Proteome of human anterior mitral valve leaflet tissue in ischemic mitral regurgitation [1-388 of 777]

Ischemic mitral regurgitation is leakage of the mitral valve that develops after a heart attack, when the damaged ventricle remodels and pulls the leaflets out of position. This is a piece of the anterior leaflet removed during valve replacement in one such patient and frozen immediately. Its proteins were digested with trypsin and identified by label-free tandem mass spectrometry. Valve leaflets are mostly extracellular matrix populated by interstitial cells and lined by endothelium.

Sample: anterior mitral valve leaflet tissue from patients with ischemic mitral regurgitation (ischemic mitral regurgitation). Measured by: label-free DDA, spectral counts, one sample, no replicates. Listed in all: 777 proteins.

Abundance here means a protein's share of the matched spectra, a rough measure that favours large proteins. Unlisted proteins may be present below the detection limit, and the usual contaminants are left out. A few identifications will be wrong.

1. ALB (Serum albumin) — 100000 ppm
2. AHNAK (Neuroblast differentiation-associated protein AHNAK) — 42000 ppm
3. VIM (Vimentin) — 36000 ppm
4. A6NLG9 (Biglycan) — 26000 ppm
5. COL6A3 (Collagen, type VI, alpha 3) — 23000 ppm
6. PRELP (Prolargin) — 16000 ppm
7. FBN1 (Fibrillin-1) — 15000 ppm
8. CLU (Clusterin) — 15000 ppm
9. LUM (Lumican) — 14000 ppm
10. ABI3BP (Target of Nesh-SH3) — 11000 ppm
11. HBA2 (Hemoglobin subunit alpha) — 11000 ppm
12. HSPG2 (Heparan sulfate proteoglycan 2 (Perlecan), isoform CRA_b) — 11000 ppm
13. B4DI63 (cDNA FLJ59205, highly similar to Mimecan) — 10000 ppm
14. HBB (Beta-globin) — 10000 ppm
15. C3 (Complement C3) — 9800 ppm
16. FLNA (Filamin-A) — 9700 ppm
17. SERPINA1 (Alpha-1-antitrypsin) — 9700 ppm
18. DCN (Decorin) — 9700 ppm
19. APOA1 (Apolipoprotein A-I) — 8500 ppm
20. ACTA2 (Actin, alpha 2, smooth muscle, aorta) — 8400 ppm
21. LMNA (Prelamin-A/C) — 8300 ppm
22. MYH7 (Myosin-7) — 8100 ppm
23. D9IWP9 (Beta-2-glycoprotein I) — 7900 ppm
24. APOE (Apolipoprotein E) — 7700 ppm
25. COMP (Cartilage oligomeric matrix protein) — 7600 ppm
26. LTBP2 (Latent-transforming growth factor beta-binding protein 2) — 7500 ppm
27. hCG_40889 (HCG40889, isoform CRA_b) — 7400 ppm
28. TPM1 (Tropomyosin 1 (Alpha), isoform CRA_f) — 7300 ppm
29. POSTN (Periostin, osteoblast specific factor, isoform CRA_a) — 6900 ppm
30. B4DPR2 (cDNA FLJ50830, highly similar to Serum albumin) — 6800 ppm
31. GC (Vitamin D-binding protein) — 6800 ppm
32. COL6A1 (Collagen alpha-1(VI) chain) — 6700 ppm
33. HSPB1 (Heat shock protein beta-1) — 6700 ppm
34. DPT (Dermatopontin) — 6700 ppm
35. MYH11 (Myosin, heavy polypeptide 11, smooth muscle, isoform CRA_b) — 6600 ppm
36. HP (Haptoglobin) — 6500 ppm
37. MYH9 (Myosin, heavy polypeptide 9, non-muscle, isoform CRA_a) — 6300 ppm
38. MYH10 (Myosin-10) — 6200 ppm
39. IGL@ (IGL@ protein) — 6200 ppm
40. COL6A2 (Collagen alpha-2(VI) chain) — 5900 ppm
41. FN1 (Fibronectin) — 5700 ppm
42. FBLN1 (Fibulin-1) — 5700 ppm
43. FMOD (Fibromodulin, isoform CRA_a) — 5700 ppm
44. TPM2 (Beta tropomyosin isoform) — 5700 ppm
45. COL12A1 (Collagen alpha-1(XII) chain) — 5600 ppm
46. FGA (Fibrinogen alpha chain) — 5400 ppm
47. B4E1Z4 (cDNA FLJ55673, highly similar to Complement factor B) — 5000 ppm
48. VTN (Vitronectin) — 4800 ppm
49. ANXA2 (Annexin) — 4400 ppm
50. APOB (Apolipoprotein B (Including Ag(X) antigen), isoform CRA_a) — 4400 ppm
51. A1BG (Alpha-1B-glycoprotein) — 4000 ppm
52. KNG1 (Kininogen 1, isoform CRA_a) — 3900 ppm
53. TAGLN (Transgelin) — 3900 ppm
54. APOA4 (Apolipoprotein A-IV) — 3900 ppm
55. COL1A2 (Collagen type I alpha 2 isoform 1) — 3800 ppm
56. S6AWF4 (IgG L chain) — 3800 ppm
57. APCS (Serum amyloid P-component) — 3800 ppm
58. COL1A1 (Collagen alpha-1(I) chain) — 3700 ppm
59. B2R6L0 (Tubulin beta chain) — 3600 ppm
60. FGB (Fibrinogen beta chain) — 3600 ppm
61. HPX (Hemopexin) — 3600 ppm
62. DKFZp686I15212 (Ig-like domain-containing protein) — 3500 ppm
63. ASPN (Asporin) — 3400 ppm
64. B7Z8Q2 (cDNA FLJ55606, highly similar to Alpha-2-HS-glycoprotein) — 3400 ppm
65. PLG (Plasminogen) — 3300 ppm
66. CALD1 (Caldesmon) — 3200 ppm
67. CRYAB (Alpha-crystallin B chain) — 3200 ppm
68. TUBA1A (Tubulin alpha-1A chain) — 3100 ppm
69. ACTN1 (Actinin, alpha 1, isoform CRA_a) — 3100 ppm
70. C4A (Complement C4-A) — 3100 ppm
71. TTN (Titin) — 3000 ppm
72. ANXA1 (Annexin A1) — 3000 ppm
73. ATIII-R2 (Antithrombin III isoform) — 2800 ppm
74. B7Z9B8 (cDNA FLJ56912, highly similar to Fibulin-2) — 2800 ppm
75. HEL-S-89n (Epididymis secretory sperm binding protein Li 89n) — 2700 ppm
76. TPI1 (Triosephosphate isomerase) — 2600 ppm
77. HEL-S-99n (Calreticulin, isoform CRA_b) — 2600 ppm
78. PLEC (Plectin) — 2600 ppm
79. HEL-S-269 (Protein disulfide-isomerase) — 2500 ppm
80. ENO1 (Alpha-enolase) — 2500 ppm
81. HSPA1B (Heat shock 70 kDa protein 1B) — 2500 ppm
82. LGALS1 (Galectin-1) — 2400 ppm
83. SPTAN1 (Spectrin alpha chain, non-erythrocytic 1) — 2400 ppm
84. MSN (Moesin) — 2400 ppm
85. A8K486 (Peptidyl-prolyl cis-trans isomerase) — 2400 ppm
86. SERPINF1 (Pigment epithelium-derived factor) — 2300 ppm
87. HAPLN1 (Hyaluronan and proteoglycan link protein 1, isoform CRA_a) — 2300 ppm
88. B2R8I2 (cDNA, FLJ93914, highly similar to Homo sapiens histidine-rich glycoprotein (HRG), mRNA) — 2300 ppm
89. HIST1H2AC (Histone H2A) — 2300 ppm
90. AMBP (Protein AMBP) — 2300 ppm
91. COL14A1 (Collagen alpha-1(XIV) chain) — 2300 ppm
92. AEBP1 (Adipocyte enhancer-binding protein 1) — 2200 ppm
93. IGHG4 (Immunoglobulin heavy constant gamma 4) — 2200 ppm
94. A2M (Alpha-2-macroglobulin) — 2100 ppm
95. ITIH2 (Inter-alpha (Globulin) inhibitor H2, isoform CRA_a) — 2100 ppm
96. FGG (Fibrinogen gamma chain) — 2100 ppm
97. ATP5B (ATP synthase subunit beta) — 2100 ppm
98. AFM (Afamin) — 2100 ppm
99. B3KS79 (cDNA FLJ35730 fis, clone TESTI2003131, highly similar to ALPHA-1-ANTICHYMOTRYPSIN) — 2000 ppm
100. ACAN (Aggrecan core protein) — 2000 ppm
101. NID2 (Nidogen-2) — 2000 ppm
102. HEL-S-68p (Phosphoglycerate kinase) — 2000 ppm
103. B2R9V7 (Superoxide dismutase) — 1900 ppm
104. P0DOX7 (Immunoglobulin kappa light chain) — 1900 ppm
105. TPM3 (Tropomyosin alpha-3 chain) — 1900 ppm
106. ITGB1 (Integrin beta-1) — 1900 ppm
107. EMILIN1 (EMILIN-1) — 1800 ppm
108. SPTBN1 (Spectrin beta chain) — 1800 ppm
109. PRDX1 (Peroxiredoxin-1) — 1800 ppm
110. ITIH4 (ITIH4 protein) — 1800 ppm
111. GAPDH (Glyceraldehyde-3-phosphate dehydrogenase) — 1800 ppm
112. LRG1 (Leucine-rich alpha-2-glycoprotein) — 1700 ppm
113. A0A140VK07 (Testicular secretory protein Li 7) — 1700 ppm
114. SERPING1 (Plasma protease C1 inhibitor) — 1700 ppm
115. C9 (Complement component 9, isoform CRA_a) — 1700 ppm
116. CCN5 (CCN family member 5) — 1700 ppm
117. ITIH1 (Inter-alpha-trypsin inhibitor heavy chain H1) — 1700 ppm
118. TAGLN2 (Transgelin-2) — 1600 ppm
119. LAMC1 (Laminin subunit gamma-1) — 1600 ppm
120. ACT (Actin-like protein) — 1600 ppm
121. APOA2 (Apolipoprotein A-II) — 1600 ppm
122. B4E320 (cDNA FLJ50065, highly similar to MAM domain-containing protein 2) — 1600 ppm
123. ANXA5 (Annexin A5) — 1500 ppm
124. TLN1 (Talin-1) — 1500 ppm
125. NPM1 (Nucleophosmin) — 1500 ppm
126. PRDX2 (Peroxiredoxin-2) — 1500 ppm
127. SERPINE2 (Glia-derived nexin) — 1500 ppm
128. MYH6 (Myosin-6) — 1500 ppm
129. F2 (Prothrombin) — 1400 ppm
130. ACTN4 (Actinin alpha 4 isoform 1) — 1400 ppm
131. COL4A2 (Collagen, type IV, alpha 2, isoform CRA_a) — 1400 ppm
132. EL52 (Epididymis luminal secretory protein 52) — 1400 ppm
133. CTSD (Cathepsin D) — 1400 ppm
134. TTR (Transthyretin) — 1400 ppm
135. YWHAZ (Epididymis luminal protein 4) — 1400 ppm
136. HEL-S-125m (Epididymis luminal protein 35) — 1400 ppm
137. C0IMJ3 (Periostin isoform thy6) — 1400 ppm
138. DPYSL2 (Dihydropyrimidinase-related protein 2) — 1300 ppm
139. MYL6 (cDNA FLJ56329, highly similar to Myosin light polypeptide 6) — 1300 ppm
140. B7Z9B1 (cDNA FLJ52398, highly similar to Cadherin-13) — 1300 ppm
141. HIST1H4L (Histone H4) — 1300 ppm
142. SSC5D (Soluble scavenger receptor cysteine-rich domain-containing protein SSC5D) — 1200 ppm
143. HEL-S-11 (Carbonic anhydrase I, isoform CRA_a) — 1200 ppm
144. TGM2 (Protein-glutamine gamma-glutamyltransferase 2) — 1200 ppm
145. COL4A1 (Collagen alpha-1(IV) chain) — 1200 ppm
146. THBS1 (Thrombospondin 1, isoform CRA_a) — 1200 ppm
147. ATP5F1A (ATP synthase F(1) complex subunit alpha, mitochondrial) — 1200 ppm
148. TPM4 (Tropomyosin alpha-4 chain) — 1200 ppm
149. HBD (Hemoglobin subunit delta) — 1200 ppm
150. LPP (LPP protein) — 1200 ppm
151. ANXA6 (Annexin) — 1200 ppm
152. PCOLCE (Procollagen C-endopeptidase enhancer 1) — 1100 ppm
153. B2R6W1 (cDNA, FLJ93143, highly similar to Homo sapiens complement component 7 (C7), mRNA) — 1100 ppm
154. TINAGL1 (Tubulointerstitial nephritis antigen-like) — 1100 ppm
155. HEL2 (Epididymis luminal protein 2) — 1100 ppm
156. DKFZp686K18196 (Uncharacterized protein DKFZp686K18196) — 1100 ppm
157. IGHG2 (Immunoglobulin heavy constant gamma 2) — 1100 ppm
158. DDAH2 (Putative hydrolase DDAH2) — 1100 ppm
159. CAVIN1 (Caveolae-associated protein 1) — 1100 ppm
160. CNN1 (Calponin-1) — 1000 ppm
161. LTBP4 (Latent-transforming growth factor beta-binding protein 4) — 1000 ppm
162. LDHB (L-lactate dehydrogenase B chain) — 1000 ppm
163. APOD (Apolipoprotein D) — 1000 ppm
164. IGHM (Immunoglobulin heavy constant mu) — 990 ppm
165. B4DNC2 (cDNA FLJ51906, highly similar to Heat-shock protein beta-6) — 990 ppm
166. ADH1B (All-trans-retinol dehydrogenase [NAD(+)] ADH1B) — 990 ppm
167. B4DJQ5 (cDNA FLJ59211, highly similar to Glucosidase 2 subunit beta) — 980 ppm
168. IGHV3OR16-9 (Immunoglobulin heavy variable 3/OR16-9 (non-functional)) — 970 ppm
169. TGFBI (Transforming growth factor-beta-induced protein ig-h3) — 950 ppm
170. MFGE8 (Milk fat globule-EGF factor 8 protein, isoform CRA_a) — 950 ppm
171. TPSB2 (Tryptase beta-2) — 930 ppm
172. HEL-S-265 (Epididymis secretory protein Li 265) — 930 ppm
173. SAA2-SAA4 (SAA2-SAA4 readthrough) — 920 ppm
174. LAMB2 (Laminin, beta 2 (Laminin S), isoform CRA_a) — 920 ppm
175. VCP (Transitional endoplasmic reticulum ATPase) — 910 ppm
176. NCL (Nucleolin, isoform CRA_b) — 910 ppm
177. H1-3 (Histone H1.3) — 910 ppm
178. VCL (Vinculin) — 900 ppm
179. HEL-S-22 (Epididymis secretory protein Li 22) — 880 ppm
180. LMNB2 (Lamin-B2) — 880 ppm
181. CILP2 (Cartilage intermediate layer protein 2, isoform CRA_b) — 870 ppm
182. A0A140VK00 (Testicular tissue protein Li 227) — 840 ppm
183. CFL1 (Cofilin-1) — 830 ppm
184. MYL4 (Myosin light chain 4) — 830 ppm
185. TIMP3 (Metalloproteinase inhibitor 3) — 830 ppm
186. COL18A1 (Collagen alpha-1(XVIII) chain) — 830 ppm
187. RRBP1 (p180/ribosome receptor) — 820 ppm
188. PFN1 (Profilin-1) — 820 ppm
189. B2RDY9 (Adenylyl cyclase-associated protein) — 810 ppm
190. PRDX6 (Peroxiredoxin-6) — 800 ppm
191. MYL9 (Myosin regulatory light polypeptide 9) — 800 ppm
192. GDI1 (Rab GDP dissociation inhibitor) — 800 ppm
193. PGLYRP2 (N-acetylmuramoyl-L-alanine amidase) — 800 ppm
194. S100A10 (S100 calcium binding protein A10 (Annexin II ligand, calpactin I, light polypeptide (P11)), isoform CRA_b) — 780 ppm
195. AK1 (Adenylate kinase isoenzyme 1) — 780 ppm
196. HEL-S-153w (Alpha-1-acid glycoprotein) — 780 ppm
197. A0A0X9UWK7 (MS-D4 heavy chain variable region) — 780 ppm
198. A6XNE2 (Complement factor D preproprotein) — 780 ppm
199. HEL-76 (Epididymis luminal protein 76) — 750 ppm
200. A0A0U1RRH7 (Histone H2A) — 750 ppm
201. C4BPA (C4b-binding protein alpha chain) — 750 ppm
202. GNAI2 (Guanine nucleotide-binding protein G(i) subunit alpha-2) — 750 ppm
203. CSRP1 (Cysteine and glycine-rich protein 1) — 750 ppm
204. PRDX5 (Peroxiredoxin-5, mitochondrial) — 750 ppm
205. C1R (Complement C1r subcomponent) — 740 ppm
206. HTRA1 (Serine protease HTRA1) — 740 ppm
207. HIST1H2BN (Histone H2B) — 740 ppm
208. MYBPC3 (Myosin-binding protein C, cardiac-type) — 730 ppm
209. HEL-211 (Epididymis luminal protein 211) — 730 ppm
210. HEL-S-274 (Annexin) — 730 ppm
211. CLIC4 (Chloride intracellular channel protein) — 730 ppm
212. S100A6 (Protein S100-A6) — 720 ppm
213. LMCD1 (LIM and cysteine-rich domains protein 1) — 720 ppm
214. ATP5PD (ATP synthase peripheral stalk subunit d, mitochondrial) — 720 ppm
215. B3KQB4 (PRA1 family protein) — 710 ppm
216. V2-17 (V2-17 protein) — 710 ppm
217. ACTN2 (Alpha-actinin-2) — 710 ppm
218. TUBA4A (Tubulin alpha-4A chain) — 710 ppm
219. HEL-S-43 (Protein S100) — 700 ppm
220. CAT (Catalase) — 700 ppm
221. EHD2 (EH-domain containing 2, isoform CRA_a) — 690 ppm
222. CFHR1 (Complement factor H-related protein 1) — 690 ppm
223. C8G (Complement component C8 gamma chain) — 690 ppm
224. HEL-S-34 (Epididymis secretory protein Li 34) — 680 ppm
225. NID1 (Nidogen-1) — 680 ppm
226. DKFZp686H1812 (Uncharacterized protein DKFZp686H1812) — 680 ppm
227. CKM (Creatine kinase M-type) — 680 ppm
228. LASP1 (LIM and SH3 domain protein 1) — 660 ppm
229. HEL-S-67p (Epididymis secretory sperm binding protein Li 67p) — 660 ppm
230. S100A4 (Protein S100-A4) — 660 ppm
231. F12 (Coagulation factor XII) — 650 ppm
232. ARHGDIA (Rho GDP-dissociation inhibitor 1) — 650 ppm
233. PDLIM7 (PDZ and LIM domain protein 7) — 650 ppm
234. SFRP4 (Secreted frizzled-related protein 4) — 640 ppm
235. SEPTIN2 (Septin-2) — 640 ppm
236. HNRPD (Heterogeneous nuclear ribonucleoprotein D (AU-rich element RNA binding protein 1, 37kDa), isoform CRA_d) — 630 ppm
237. MMP2 (Matrix metallopeptidase 2 (Gelatinase A, 72kDa gelatinase, 72kDa type IV collagenase), isoform CRA_a) — 630 ppm
238. Q59E85 (Caveolin) — 630 ppm
239. MDH2 (Malate dehydrogenase) — 620 ppm
240. ALDH2 (Aldehyde dehydrogenase, mitochondrial) — 620 ppm
241. HEL-S-112 (Epididymis secretory protein Li 112) — 620 ppm
242. GFAP (Glial fibrillary acidic protein) — 620 ppm
243. B4DUV1 (Fibulin-1) — 610 ppm
244. VAT1 (Vesicle amine transport protein 1 homolog (T californica), isoform CRA_a) — 610 ppm
245. CLIC1 (Chloride intracellular channel protein 1) — 600 ppm
246. MYL12A (Myosin regulatory light chain 12A) — 600 ppm
247. CD44 (CD44 antigen) — 590 ppm
248. LDHA (L-lactate dehydrogenase A chain) — 570 ppm
249. HNRNPA2B1 (Heterogeneous nuclear ribonucleoproteins A2/B1) — 570 ppm
250. CANX (Calnexin) — 570 ppm
251. ZYX (Zyxin) — 570 ppm
252. OLFML3 (Olfactomedin-like 3, isoform CRA_b) — 560 ppm
253. Q6LC01 (Tubulin beta chain) — 560 ppm
254. BASP1 (Brain acid soluble protein 1) — 550 ppm
255. MB (Myoglobin) — 550 ppm
256. ALDOA (Fructose-bisphosphate aldolase) — 550 ppm
257. HMGB1 (High-mobility group box 1, isoform CRA_a) — 550 ppm
258. RNH1 (Ribonuclease inhibitor) — 540 ppm
259. EIF5A (Eukaryotic translation initiation factor 5A-1) — 540 ppm
260. IGFBP7 (Insulin-like growth factor-binding protein 7) — 530 ppm
261. YWHAG (14-3-3 protein gamma) — 530 ppm
262. COL15A1 (Collagen alpha-1(XV) chain) — 530 ppm
263. PRG4 (Proteoglycan 4, isoform CRA_a) — 530 ppm
264. RPS27A (Epididymis luminal protein 112) — 520 ppm
265. FTH1 (Ferritin) — 520 ppm
266. APOC1 (Apolipoprotein C-I) — 520 ppm
267. PGAM2 (Phosphoglycerate mutase 2) — 520 ppm
268. CST3 (Cystatin-C) — 510 ppm
269. A2NB45 (Cold agglutinin FS-1 L-chain) — 500 ppm
270. H1-0 (Histone H1.0) — 500 ppm
271. A8K690 (cDNA FLJ76863, highly similar to Homo sapiens stress-induced-phosphoprotein 1 (Hsp70/Hsp90-organizing protein) (STIP1), mRNA) — 500 ppm
272. CSTB (CSTB protein) — 480 ppm
273. HSPD1 (Heat shock 60kDa protein 1 (Chaperonin), isoform CRA_a) — 480 ppm
274. S6AWE6 (IgG L chain) — 480 ppm
275. PDLIM3 (PDZ and LIM domain protein 3) — 470 ppm
276. SOD2 (Superoxide dismutase [Mn], mitochondrial) — 470 ppm
277. SERPIND1 (Heparin cofactor 2) — 470 ppm
278. ADIRF (Adipogenesis regulatory factor) — 470 ppm
279. YWHAB (14-3-3 protein beta/alpha) — 460 ppm
280. CLTB (Clathrin light chain) — 460 ppm
281. CYB5R3 (NADH-cytochrome b5 reductase 3) — 460 ppm
282. GPX3 (Glutathione peroxidase 3) — 460 ppm
283. HEL-S-115 (SH3 domain-binding glutamic acid-rich-like protein) — 460 ppm
284. SLPI (Antileukoproteinase) — 460 ppm
285. BLVRB (Flavin reductase (NADPH)) — 460 ppm
286. C8A (Complement component C8 alpha chain) — 460 ppm
287. MYL2 (Myosin regulatory light chain 2, ventricular/cardiac muscle isoform) — 460 ppm
288. B3KY04 (cDNA FLJ46506 fis, clone THYMU3030752, highly similar to BTB/POZ domain-containing protein KCTD12) — 450 ppm
289. FRZB (Frizzled-related protein) — 450 ppm
290. CNN3 (Calponin-3) — 450 ppm
291. AKR1C1 (Aldo-keto reductase family 1 member C1) — 450 ppm
292. LTBP1 (Latent-transforming growth factor beta-binding protein 1) — 450 ppm
293. FHL2 (Four and a half LIM domains protein 2) — 450 ppm
294. LDB3 (LIM domain-binding protein 3) — 450 ppm
295. CBR1 (Carbonyl reductase [NADPH] 1) — 450 ppm
296. SELENBP1 (Methanethiol oxidase) — 450 ppm
297. FTL (Ferritin light chain) — 440 ppm
298. C1QC (Complement C1q subcomponent subunit C) — 440 ppm
299. okuribin (Nuclear envelope protein okuribin) — 440 ppm
300. DBNL (Drebrin-like protein) — 430 ppm
301. B2R815 (cDNA, FLJ93695, highly similar to Homo sapiens serpin peptidase inhibitor, clade A (alpha-1 antiproteinase, antitrypsin), member 4 (SERPINA4), mRNA) — 430 ppm
302. B0AZL7 (cDNA, FLJ79457, highly similar to Insulin-like growth factor-binding proteincomplex acid labile chain) — 430 ppm
303. A0A140VKH7 (Testis tissue sperm-binding protein Li 94mP) — 430 ppm
304. TGFB1I1 (Transforming growth factor beta-1-induced transcript 1 protein) — 430 ppm
305. B2M (Beta-2-microglobulin) — 420 ppm
306. CFHR2 (Complement factor H-related protein 2) — 420 ppm
307. TPT1 (Translationally-controlled tumor protein) — 420 ppm
308. SPON1 (Spondin-1) — 420 ppm
309. CRIP2 (Cysteine-rich protein 2) — 420 ppm
310. IGKV1D-33 (Immunoglobulin kappa variable 1-33) — 420 ppm
311. SKP1 (S-phase kinase-associated protein 1) — 420 ppm
312. TNNT2 (Troponin T, cardiac muscle) — 410 ppm
313. HNRNPH1 (Heterogeneous nuclear ribonucleoprotein H) — 410 ppm
314. LGALS3BP (Galectin-3-binding protein) — 410 ppm
315. B2R8Z8 (cDNA, FLJ94136, highly similar to Homo sapiens synaptotagmin binding, cytoplasmic RNA interacting protein (SYNCRIP), mRNA) — 390 ppm
316. MDH1 (Malate dehydrogenase, cytoplasmic) — 390 ppm
317. CRTAC1 (Cartilage acidic protein 1) — 390 ppm
318. RSU1 (RSU1 protein) — 390 ppm
319. RPSA (40S ribosomal protein SA) — 390 ppm
320. COL6A6 (Collagen alpha-6(VI) chain) — 390 ppm
321. HSP90AB1 (Heat shock protein 90kDa alpha (Cytosolic), class B member 1, isoform CRA_a) — 390 ppm
322. NME2P1 (Putative nucleoside diphosphate kinase) — 390 ppm
323. ST13 (Hsc70-interacting protein) — 390 ppm
324. CILP (Cartilage intermediate layer protein 1) — 380 ppm
325. CD59 (CD59 glycoprotein) — 380 ppm
326. VDAC1 (Non-selective voltage-gated ion channel VDAC1) — 380 ppm
327. ACO2 (Aconitate hydratase, mitochondrial) — 380 ppm
328. COL3A1 (Collagen alpha-1(III) chain) — 370 ppm
329. LYZ (Lysozyme C) — 370 ppm
330. PLA2G2A (Phospholipase A2, membrane associated) — 370 ppm
331. THBS4 (Thrombospondin-4) — 370 ppm
332. FBLN5 (Fibulin-5) — 370 ppm
333. PLTP (Phospholipid transfer protein, isoform CRA_c) — 370 ppm
334. HSPE1 (10 kDa heat shock protein, mitochondrial) — 370 ppm
335. AKAP12 (A-kinase anchor protein 12) — 360 ppm
336. THBS2 (Thrombospondin-2) — 360 ppm
337. CKMT2 (Creatine kinase S-type, mitochondrial) — 360 ppm
338. FNDC1 (Fibronectin type III domain-containing protein 1) — 360 ppm
339. CMPK1 (UMP-CMP kinase) — 360 ppm
340. ITIH3 (Inter-alpha-trypsin inhibitor heavy chain H3) — 360 ppm
341. FLNC (Filamin-C) — 360 ppm
342. QSOX1 (Sulfhydryl oxidase 1) — 360 ppm
343. K7N7A8 (Ubiquitin carboxyl-terminal hydrolase MINDY) — 350 ppm
344. MYH2 (Myosin-2) — 350 ppm
345. RHOA (Ras homolog gene family, member A, isoform CRA_a) — 350 ppm
346. PPP1CB (Serine/threonine-protein phosphatase PP1-beta catalytic subunit) — 350 ppm
347. MAP4 (Microtubule-associated protein) — 350 ppm
348. LIMS1 (LIM and senescent cell antigen-like-containing domain protein 1) — 340 ppm
349. SH3BGRL3 (SH3 domain binding glutamic acid-rich protein like 3, isoform CRA_a) — 340 ppm
350. V2-14 (V2-14 protein) — 340 ppm
351. F8W031 (DUF3456 domain-containing protein) — 340 ppm
352. JCHAIN (Immunoglobulin J chain) — 340 ppm
353. B4E1B2 (cDNA FLJ53691, highly similar to Serotransferrin) — 340 ppm
354. PARVA (Alpha-parvin) — 330 ppm
355. CHMP4B (Charged multivesicular body protein 4b) — 330 ppm
356. SYNPO2 (Synaptopodin 2) — 330 ppm
357. GLUD1 (Epididymis tissue sperm binding protein Li 18mP) — 330 ppm
358. B2R9S4 (cDNA, FLJ94534, highly similar to Homo sapiens capping protein (actin filament), gelsolin-like(CAPG), mRNA) — 330 ppm
359. B2R6V9 (cDNA, FLJ93141, highly similar to Homo sapiens coagulation factor XIII, A1 polypeptide (F13A1), mRNA) — 330 ppm
360. LAMB1 (Laminin subunit beta-1) — 330 ppm
361. B4DN75 (cDNA FLJ60724, highly similar to Cartilage oligomeric matrix protein) — 330 ppm
362. RPS21 (Small ribosomal subunit protein eS21) — 330 ppm
363. SERPINF2 (Alpha-2-antiplasmin) — 330 ppm
364. HNRNPH3 (Heterogeneous nuclear ribonucleoprotein H3) — 320 ppm
365. RARRES2 (Retinoic acid receptor responder (Tazarotene induced) 2) — 320 ppm
366. DKFZp686C02218 (Uncharacterized protein DKFZp686C02218) — 320 ppm
367. PGLS (6-phosphogluconolactonase) — 320 ppm
368. RRAS (Ras-related protein R-Ras) — 320 ppm
369. GGT5 (Glutathione hydrolase 5 proenzyme) — 320 ppm
370. NEXN (Nexilin) — 320 ppm
371. CTSB (Cathepsin B, isoform CRA_a) — 320 ppm
372. SYNPO (SYNPO protein) — 300 ppm
373. HLA-A (HLA class I histocompatibility antigen, A alpha chain) — 300 ppm
374. ATP2A2 (ATPase Ca++ transporting cardiac muscle slow twitch 2 isoform 1) — 300 ppm
375. MYL7 (Myosin regulatory light chain 2, atrial isoform) — 300 ppm
376. HEBP2 (HEBP2 protein) — 300 ppm
377. COL21A1 (COL21A1 protein) — 300 ppm
378. ITGAV (ITGAV protein) — 300 ppm
379. YWHAQ (14-3-3 protein theta) — 300 ppm
380. CD55 (Complement decay-accelerating factor) — 300 ppm
381. MED17 (Mediator of RNA polymerase II transcription subunit 17) — 290 ppm
382. PHP14 (PHP14 protein) — 290 ppm
383. PLXDC2 (Plexin domain-containing protein 2) — 290 ppm
384. NSFL1C (NSFL1 cofactor p47) — 290 ppm
385. H1-10 (Histone H1.10) — 290 ppm
386. AKR1A1 (Aldo-keto reductase family 1 member A1) — 290 ppm
387. IDH2 (Isocitrate dehydrogenase [NADP], mitochondrial) — 290 ppm
388. FABP3 (Fatty acid-binding protein, heart) — 290 ppm

Matrix components dominate the list: small leucine-rich proteoglycans (biglycan, lumican, decorin, prolargin, mimecan, fibromodulin), collagen VI chains, fibrillin-1, periostin and cartilage oligomeric matrix protein, as expected for a fibrous valve leaflet. Serum albumin ranks first and hemoglobin, apolipoproteins, haptoglobin and fibrinogen are also prominent, so much of the signal comes from plasma and blood held in the tissue. Cardiac beta-myosin (MYH7) suggests some myocardium was included near the leaflet base, while smooth-muscle actin and myosin fit activated interstitial cells.